## ESF1 homolog (Esf1), Mus musculus

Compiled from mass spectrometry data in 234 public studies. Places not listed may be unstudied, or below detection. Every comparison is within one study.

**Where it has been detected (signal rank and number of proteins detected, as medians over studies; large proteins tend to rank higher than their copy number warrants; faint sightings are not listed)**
MH22a cells	#600 of 6300 (1 study)
LLC cells	#720 of 5500 (1 study)
spermatocytes	#870 of 7000 (1 study)
E0771 cells	#810 of 6000 (1 study)
B16-F10 cells	#910 of 7400 (1 study)
spermatogonia	#840 of 5900 (2 studies, 630 to 1000)
lymph node T cells	#910 of 7000 (1 study)
KPK cells	#720 of 3700 (1 study)
KP-1 cells	#770 of 3600 (1 study)
NSC-34 cells	#1100 of 6300 (1 study)
ML-1 cells	#1200 of 7000 (1 study)
gastruloids	#1000 of 5000 (1 study)
Th17 cells	#1200 of 6000 (1 study)
CGR8 cells	#1300 of 6000 (1 study)
IMG microglial cells	#1500 of 7700 (2 studies, 1300 to 1600)
kidney medullary cells	#1100 of 4200 (1 study)
cortical GFP-negative cells	#1200 of 4700 (1 study)
CD8+ T cells	#1400 of 6800 (12 studies, middle half 1200 to 2500)
embryo head	#1600 of 7400 (1 study)
BV-2 cells	#1500 of 6200 (3 studies, 490 to 2900)
embryonic stem cells	#1400 of 5000 (24 studies, middle half 1000 to 1700)
blood progenitor cells	#1700 of 8300 (1 study)
somites	#1700 of 7500 (1 study)
posterior presomitic mesoderm	#1700 of 7400 (1 study)
LM3 cells	#1500 of 5800 (1 study)
embryo	#1500 of 5700 (1 study)
anterior presomitic mesoderm	#1800 of 7500 (1 study)
CLU177 cells	#1300 of 4100 (1 study)
pluripotent stem cells	#1800 of 7000 (1 study)
N9 microglia	#1700 of 6300 (1 study)
colon epithelium (Mus musculus with Citrobacter rodentium)	#1800 of 6300 (1 study)
Neuro-2a cells	#2000 of 6900 (3 studies, 1700 to 2200)
activated CD4+ T cells	#1600 of 4600 (2 studies, 1400 to 1800)
muscle satellite cells	#1200 of 2700 (1 study)
head	#1800 of 5800 (1 study)
activated splenocytes	#1700 of 5000 (1 study)
Pfa1 embryonic fibroblasts	#1300 of 2800 (1 study)
NIH-3T3 cells	#1900 of 5700 (5 studies, 1300 to 2800)
neural stem cells	#2000 of 6000 (2 studies, 1200 to 2900)
lung fibroblasts	#2300 of 7100 (1 study)
T cells	#2200 of 6800 (2 studies, 2000 to 2400)
lung adenocarcinoma cells	#2000 of 5500 (1 study)
lung tumor-derived cells	#1200 of 1800 (1 study)
Ba/F3 cells	#2000 of 4900 (3 studies, 1600 to 2300)
pancreatic cancer cells	#2400 of 7100 (1 study)
activated B cells	#2500 of 7800 (2 studies, 1800 to 3200)
pre-B cells	#1600 of 3100 (1 study)
preCFU-E bone marrow progenitors	#1900 of 4400 (1 study)
small cell lung cancer cells	#2200 of 5700 (1 study)
Th2 cells	#2500 of 7200 (2 studies, 1500 to 3400)
BMA3.1A7 cells	#2200 of 5500 (1 study)
naive CD8+ T cells	#2100 of 4700 (2 studies, 1600 to 2600)
round spermatids	#2500 of 7000 (1 study)
neuroblastoma tumor	#2800 of 8200 (2 studies, 1800 to 3700)
colon epithelial cells	#2500 of 6800 (3 studies, 2300 to 3800)
cortical neurons	#2800 of 8600 (1 study)
B16 cells	#2300 of 5600 (1 study)
pancreatic epithelial cells	#2300 of 5400 (1 study)
Hoxb8 progenitor cells	#2100 of 4800 (1 study)
immortalized bone marrow-derived macrophages	#2300 of 5100 (3 studies, 1900 to 2300)
embryonic fibroblasts	#2500 of 6400 (18 studies, middle half 2200 to 3500)
hepatoma cells	#3000 of 8600 (1 study)
immortalized macrophages	#2300 of 4900 (1 study)
cancer-associated fibroblasts	#2400 of 5500 (1 study)
B cells	#2700 of 6800 (2 studies, 1200 to 4100)
Hoxb8-FL cells	#1700 of 2600 (1 study)
Pfa1 cells	#2100 of 4100 (1 study)
tenocytes	#2600 of 6200 (1 study)
mIMCD-3 cells	#2400 of 5100 (2 studies, 2000 to 2800)
CD4+ T cells	#2900 of 7100 (7 studies, 1500 to 4200)
Hepa 1-6 cells	#2700 of 6100 (2 studies, 2500 to 2900)
fibroblasts	#2800 of 6400 (2 studies, 2300 to 3400)
osteoclasts	#2100 of 3400 (1 study)
J774A.1 cells	#2800 of 5900 (1 study)
MEF cells	#2600 of 5100 (1 study)
C2C12 cells	#3100 of 7200 (1 study)
T-cell blasts	#2300 of 4100 (1 study)
natural killer cells	#2500 of 4600 (1 study)
muscle stem cells	#3100 of 6900 (1 study)
blastocyst	#2500 of 4400 (3 studies, 1500 to 2600)
cytotoxic T cells	#3000 of 6600 (5 studies, 2600 to 3100)
RAW264.7 cells	#2800 of 5500 (2 studies, 2400 to 3300)
testis	#3400 of 7800 (4 studies, 1300 to 5200)
AML12 cells	#2900 of 5600 (2 studies, 1900 to 4000)
pancreatic cancer organoids	#2800 of 5100 (1 study)
MutuDC cells	#3100 of 6400 (1 study)
hepatocytes	#3300 of 7100 (2 studies, 2200 to 4400)
spleen	#3500 of 7800 (6 studies, 2300 to 5200)
neocortex	#2900 of 5100 (1 study)
preMegE bone marrow progenitors	#2700 of 4200 (1 study)
bone marrow-derived macrophages	#3700 of 7800 (3 studies, 3100 to 4700)
hematopoietic progenitor cells	#3600 of 6600 (1 study)
cortical astrocytes	#3600 of 6500 (1 study)
bone marrow inflammatory monocytes	#3700 of 6700 (1 study)
spinal cord stem cell cultures	#3200 of 4900 (1 study)
spinal cord neural stem cells	#3400 of 5400 (1 study)
glomeruli	#4600 of 9700 (1 study)
intestinal organoids	#3200 of 4600 (1 study)
cortical neurons (Mus musculus with West Nile virus)	#3300 of 4800 (1 study)
retina	#4100 of 7300 (3 studies, 1800 to 5100)
heart	#3400 of 4900 (1 study)
primary myoblasts	#3800 of 6000 (1 study)
ovary	#4400 of 7900 (1 study)
striatum	#4800 of 8800 (1 study)
γδT17 cells	#4000 of 6100 (1 study)
glomerulus	#4100 of 6300 (1 study)
bEnd.3 cells	#3900 of 5600 (1 study)
microglia	#4100 of 6300 (3 studies, 740 to 4300)
liver sinusoidal endothelial cells	#4200 of 6500 (1 study)
thymus	#4700 of 7900 (2 studies, 4100 to 5200)
mini-oocytes	#4100 of 6000 (1 study)
cerebellum	#4400 of 6900 (1 study)
spinal cord macrophages	#4900 of 8400 (1 study)
liver	#4600 of 7300 (13 studies, middle half 3100 to 6000)
MIN6 cells	#5000 of 8300 (1 study)
brain	#5300 of 9400 (3 studies, 4900 to 6500)
pancreas	#5000 of 7900 (1 study)
podocytes	#4900 of 7400 (1 study)
forebrain	#5200 of 7600 (1 study)
hippocampus	#5700 of 8400 (1 study)
kidney	#6600 of 11000 (1 study)
lung	#6400 of 9700 (1 study)

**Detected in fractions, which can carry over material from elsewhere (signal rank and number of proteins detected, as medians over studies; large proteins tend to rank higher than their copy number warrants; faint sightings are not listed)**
embryonic stem cells, nucleus	#450 of 4900 (2 studies, 81 to 820)
embryonic stem cells, chromatin	#410 of 3400 (6 studies, 230 to 620)
pluripotent stem cells, chromatin	#550 of 5600 (1 study)
embryonic stem cells, mitotic chromosomes	#550 of 3100 (1 study)
early differentiated embryonic stem cells, chromatin	#710 of 4200 (1 study)
epiblast stem cells, chromatin	#860 of 4000 (1 study)
embryonic stem cells, nuclear extract	#870 of 3800 (1 study)
C2C12 cells, nucleus	#1400 of 5800 (1 study)

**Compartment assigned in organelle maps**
nucleus, non-chromatin	E14TG2a cells
nucleus	liver

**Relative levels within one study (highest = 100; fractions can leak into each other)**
blastocyst 100, 8-cell embryo 62, morula 56, 4-cell embryo 38, down to late 1-cell embryo 4
BV-2 cells 100, microglia 19, cultured microglia 4

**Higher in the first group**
mouse oocytes and preimplantation embryos | 8-cell embryo vs 4-cell embryo | 1.7x (n=3)
primary B cells from mouse lymph nodes, activated in culture | LPS + IL-4 stimulation vs naive | 7.1x (n=3)
primary B cells from mouse lymph nodes | activated vs naive | 5.9x (n=3)
CD19+ B cells sorted from lymph nodes of adult C57BL/6 mice | LPS and IL-4 (24 h) vs naive | 4.2x (n=3)
B cells purified from lymph nodes of adult C57BL/6 mice | anti-CD40 (40 h) vs naive | 2.1x (n=3)
B cells purified from lymph nodes of adult C57BL/6 mice | anti-CD40 + IL-4 (40 h) vs naive | 4.7x (n=3)
B cells purified from lymph nodes of adult C57BL/6 mice | anti-IgM (40 h) vs naive | 3.8x (n=3)
B cells purified from lymph nodes of adult C57BL/6 mice | anti-IgM + anti-CD40 (40 h) vs naive | 5.1x (n=3); this study has 2 more such comparisons
blastocysts from C57BL/6J female x PWK/PhJ male mice, cultured in vitro from 8-cell embryos vs full-grown oocytes of C57BL/6J female mice | blastocyst vs full-grown oocyte | quantified only in Blastocyst (n=2)
primary CD4+ T cells from mice transduced with an empty vector | CD3/CD28 activation for 24 h vs non-stimulated, empty vector | 1.7x (n=4)
primary CD4+ T cells from mice transduced with an empty vector | CD3/CD28 activation for 48 h vs non-stimulated, empty vector | 2x (n=4)
CD8+ T cells from wild-type mice | CD3/CD28 stimulation for 48 h vs not stimulated, Foxk1 knockout | 2.1x (n=4)
decellularized extracellular matrix of colon from mice | DSS colitis day 10 vs healthy | 2x (n=5)
EpCAM+ colonic epithelial cells sorted from distal colon of C57BL/6 mice | wild-type C. rodentium-attached cells (6 dpi) vs uninfected | 1.5x (n=3)
EpCAM+ colonic epithelial cells sorted from distal colon of C57BL/6 mice | CRM12 C. rodentium-attached cells (6 dpi) vs uninfected | 1.6x (n=3)
mouse embryonic fibroblasts and early iPSC colonies during reprogramming with Yamanaka factors | day 3 vs day 0 of reprogramming, wild-type | 1.8x (n=3)
mouse embryonic fibroblasts and early iPSC colonies during reprogramming with Yamanaka factors | day 3 vs day 0 of reprogramming, CYLD-deficient | 1.5x (n=3)
immortalized adult-derived mouse microglial (IMG) cells | LPS (24 h) vs untreated, in Kdm5b knockout cells | 1.6x (n=3)
immortalized mouse macrophages (wild type) | LPS (6 h) vs untreated | 2.3x (n=3)
immortalized mouse macrophages (wild type) | LPS (24 h) vs untreated | 2.1x (n=3)
immortalized mouse macrophages with CRISPR MARCKS knockout | LPS (6 h) vs untreated, in MARCKS knockout cells | 2.5x (n=3)
immortalized mouse macrophages with CRISPR MARCKS knockout | LPS (24 h) vs untreated, in MARCKS knockout cells | 2.9x (n=3)
intestinal epithelial cells isolated from the colon of mice | wild-type Citrobacter rodentium infection vs uninfected | 2.1x (n=2)
J774.2 mouse macrophage cells | Mycobacterium tuberculosis infection (MOI 5, 24 h) vs uninfected | 1.8x (n=3)
liver of mice | liver-specific Lonp1 knockout vs wild type | 2x (n=3)
mouse MBEC4 brain microvascular endothelial cells | low arginine vs normal arginine medium, both with DMSO | 2.1x (n=3)
mouse MBEC4 brain microvascular endothelial cells | low arginine vs normal arginine medium, both with GCN2iB | 1.9x (n=3)
mouse embryonic fibroblast (MEF) cells | osmotic stress (sucrose 450 mosm/L, 24 h) vs control medium, both Bpgm knockdown | 1.6x (n=5)
mouse NIH-3T3 fibroblasts | valinomycin vs vehicle | 2.2x (n=3)
cultured NG2-positive pericytes from mouse skin | siRNA knockdown vs negative control siRNA | 1.8x (n=3)
sorted male germ cells from mouse testis | round spermatids vs late diplotene spermatocytes | 1.5x (n=3)
testis of six-week-old male C57 mice | NHWD870 (4 mg/kg, 3 weeks) vs untreated | 1.4x (n=3)

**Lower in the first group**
splenic follicular B cells from mice, sorted and activated in culture with anti-IgM and IL-4 for 24 h | Myc knockout vs control | 1.5x (n=3)
primary B cells from mouse lymph nodes, activated in culture | rapamycin vs no rapamycin, both with anti-IgM + anti-CD40 + IL-4 | 1.7x (n=3)
single pre-implantation mouse embryos | mTOR inhibitor (2 days) vs normal E4.5 | 1.6x (n=5)
EpCAM+ colonic epithelial cells sorted from distal colon of C57BL/6 mice | C. rodentium-attached vs non-attached cells, wild-type infection at 6 dpi | 1.8x (n=3)
EpCAM+ colonic epithelial cells sorted from distal colon of C57BL/6 mice | C. rodentium-attached vs non-attached cells, CRM12 infection at 6 dpi | 1.3x (n=3)
cultured dorsal root ganglion explants of adult wild-type mice | oxaliplatin (25 uM, 48 h) vs vehicle | 1.6x (n=4)
chromatin purified by SPACE from 46C mouse embryonic stem cells | 2i + LIF medium vs serum + LIF medium | 1.5x (n=2)
mouse EPP2 pancreatic cancer cells with doxycycline-induced Cas9 | Ctu1 knockout vs control, both with 50 nM rapamycin | 1.6x (n=5)
mouse EPP2 pancreatic cancer cells with doxycycline-induced Cas9 | 50 nM rapamycin (40 h) vs DMSO in Ctu1 knockout cells | 1.8x (n=5)
mouse EPP2 pancreatic cancer cells with doxycycline-induced Cas9 | 50 nM rapamycin (40 h) vs DMSO in Elp3 knockout cells | 1.7x (n=5)
mouse embryonic stem cell-derived gastruloids | 48 h vs 0 h | 1.7x (n=3)
mouse embryonic stem cell-derived gastruloids | 96 h vs 0 h | 1.5x (n=3)
mouse embryonic stem cell-derived gastruloids | 120 h vs 0 h | 1.7x (n=3)
neutrophils differentiated from mouse Hoxb8 cells for 4 days vs mouse Hoxb8 cell-derived progenitors, before differentiation | day 4 neutrophils vs day 0 progenitors, control cells | 3.3x (n=3)
mini-gut organoids grown from mouse Lgr5+ intestinal stem cells in Matrigel | differentiated enterocyte-like state (Wnt inhibition with IWP-2) vs crypt-like state (Wnt stimulation with CHIR99021) | 2.2x (n=3)
mini-gut organoids grown in Matrigel from mouse Lgr5+ intestinal stem cells | differentiated (Wnt inhibition, IWP-2) vs crypt-like (Wnt stimulation, CHIR99021) | 2.2x (n=3)
cultured mouse keratinocytes co-cultured with dermal fibroblasts | Foxn1 overexpression vs GFP control, both in normoxia | 1.6x
quiescent primary lung fibroblasts from mice, grown to confluence in culture | 450 mOsm/l medium vs 350 mOsm/l control, both at 37 °C | 1.3x (n=2)
mouse MH22a hepatoma cells | tirapazamine-resistant subline (kept in 5 µM tirapazamine) vs parental line | 1.8x (n=3)
neocortex lysate of CD-1 mice | E15.5 vs E14 | 1.7x (n=3)
mouse NIH-3T3 fibroblasts | valinomycin with oleic acid vs valinomycin alone | 2x (n=3)
phagosomes isolated from RAW264.7 mouse macrophages | IFN-γ activation vs resting | 22x (n=3)
sorted male germ cells from mouse testis | early pachytene vs zygotene spermatocytes | 1.6x (n=3)
sorted male germ cells from mouse testis | early diplotene vs late pachytene spermatocytes | 1.6x (n=3)
spleen of C57BL/6J mice | 4 weeks vs 1 week of age | 1.7x (n=10)
spleen of C57BL/6J mice | 8 weeks vs 4 weeks of age | 1.5x (n=10)

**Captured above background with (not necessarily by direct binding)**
anti-TET1 ChIP-MS pull-downs from mouse embryonic stem cells grown in serum plus LIF | TET1 pull-down from wild-type cells vs Tet1 knockout cells | quantified only in wild type (n=3)
ChIP pull-downs of crosslinked chromatin from mouse R1E embryonic stem cells | TRF2 ChIP vs IgG ChIP | 2.1x (n=4)

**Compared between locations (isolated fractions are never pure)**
mouse neural stem cells | nucleus vs whole cell input | 1.8x higher (n=4)
Mus musculus | preCFU-E vs preMegE, both wild type | 1.8x higher (n=3)

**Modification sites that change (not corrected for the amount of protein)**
S156 phosphorylation (Q3V1V3): mouse 3T3-L1 adipocytes differentiated in culture | TNF vs untreated, both insulin-stimulated | 3.2x higher (n=4)
S156 phosphorylation (Q3V1V3): mouse 3T3-L1 adipocytes differentiated in culture | TNF vs untreated, both unstimulated | 3.2x higher (n=4)
S156 phosphorylation (Q3V1V3): mouse Ba/F3 pro-B cells expressing JAK2 | JAK2 V617F vs wild-type JAK2, both untreated | 1.7x lower (n=4)
S156 phosphorylation (Q3V1V3): mouse Ba/F3 pro-B cells expressing JAK2 | ruxolitinib and EPO vs EPO alone, wild-type JAK2 | 1.8x lower (n=4)
S156 phosphorylation (Q3V1V3): mouse Ba/F3 cells expressing FLT3-ITD with the insertion in the juxtamembrane domain | quizartinib (24 h) vs untreated | 2.6x lower (n=4)
S651 phosphorylation (Q3V1V3): quiescent primary lung fibroblasts from mice, grown to confluence in culture | 450 mOsm/l medium vs 350 mOsm/l control, both at 37 °C | 1.4x lower (n=2)
S651 phosphorylation (Q3V1V3): mouse NIH3T3 cell clones stably expressing human Erk1 | day 3 vs day 1 after plating, Erk1 R84H | 8.9x higher (n=3)
S657 phosphorylation (Q3V1V3): quiescent primary lung fibroblasts from mice, grown to confluence in culture | 32 °C vs 37 °C, both in 350 mOsm/l medium | 1.4x lower (n=2)
S688 phosphorylation (Q3V1V3): mouse Ba/F3 pro-B cells expressing JAK2 V617F | Ybx1 shRNA knockdown vs non-targeting shRNA | 2x higher (n=4)
S688 phosphorylation (Q3V1V3): mouse embryonic stem cells (E14TG2a) differentiated towards epiblast-like cells | 72 h of epiblast-like cell induction vs untreated | 2.1x higher (n=4)
S688 phosphorylation (Q3V1V3): mouse NIH3T3 cell clones stably expressing human Erk1 | BVD-523 vs no inhibitor, Erk1 R84S, day 3 | 6.5x higher (n=3)
S689 phosphorylation (Q3V1V3): mouse Ba/F3 pro-B cells expressing JAK2 | ruxolitinib and EPO vs EPO alone, wild-type JAK2 | 1.6x lower (n=4)
S689 phosphorylation (Q3V1V3): mouse Ba/F3 pro-B cells expressing JAK2 V617F | Ybx1 shRNA knockdown vs non-targeting shRNA | 1.7x higher (n=4)
S689 phosphorylation (Q3V1V3): mouse NIH3T3 cell clones stably expressing human Erk1 | BVD-523 vs no inhibitor, Erk1 R84S, day 3 | 6x higher (n=3)